Serum lysophosphatidylcholines and plasmalogens in human sepsis-induced direct versus indirect ARDS

Two forms of sepsis-induced acute respiratory distress syndrome are compared. In direct (pulmonary) ARDS the lung is injured by pneumonia. In indirect (extrapulmonary) ARDS the lung is injured by systemic inflammation from sepsis elsewhere. Serum from both groups was taken within 48 hours of intensive care admission and analysed by targeted LC-MS/MS.

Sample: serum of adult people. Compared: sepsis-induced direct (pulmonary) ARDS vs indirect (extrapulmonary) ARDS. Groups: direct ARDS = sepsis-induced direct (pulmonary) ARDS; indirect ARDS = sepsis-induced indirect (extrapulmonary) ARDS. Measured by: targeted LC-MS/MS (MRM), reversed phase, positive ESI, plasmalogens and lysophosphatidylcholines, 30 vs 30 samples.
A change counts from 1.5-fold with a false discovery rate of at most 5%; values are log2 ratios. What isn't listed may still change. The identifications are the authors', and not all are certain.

Of 12 compounds compared, 4 were higher and none lower in “direct ARDS” than in “indirect ARDS”.

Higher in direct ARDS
Metabolite	Log2 fold change	Replicates agreeing
LPC 16:0	+1.0	28/30
LPC 18:0	+0.9	27/30
LPC 18:2	+0.8	24/30
LPC 18:1	+0.7	25/30

Four acyl lysophosphatidylcholines (16:0, 18:0, 18:1 and 18:2) are 1.6- to 2-fold higher in direct than in indirect ARDS, but both groups remain below healthy levels. No plasmalogen is among the species that differ between the two forms.